## Sus scrofa CAPS Calcyphosin isoform a

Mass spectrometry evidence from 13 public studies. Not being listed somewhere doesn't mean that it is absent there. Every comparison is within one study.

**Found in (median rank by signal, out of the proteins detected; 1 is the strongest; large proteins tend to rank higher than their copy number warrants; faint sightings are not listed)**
caudate nucleus — #1400 of 5100 (1 study)
endometrium — #1500 of 5100 (1 study)
pituitary gland — #2100 of 6400 (1 study)
cerebral cortex — #1900 of 4600 (1 study)
lung — #2100 of 4200 (2 studies, 1400 to 2700)
lung upper lobe — #1700 of 2900 (1 study)
lung lower lobe — #1900 of 3200 (1 study)
lung — #2500 of 4600 (1 study)
anterior pituitary cells — #3500 of 6400 (1 study)
pancreas — #4600 of 6900 (1 study)

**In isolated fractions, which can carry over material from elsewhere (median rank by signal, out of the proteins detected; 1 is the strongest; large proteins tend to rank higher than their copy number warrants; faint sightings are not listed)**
oviductal fluid, extracellular vesicles — #40 of 180 (1 study)
seminal plasma, extracellular vesicles — #220 of 1700 (3 studies, 200 to 250)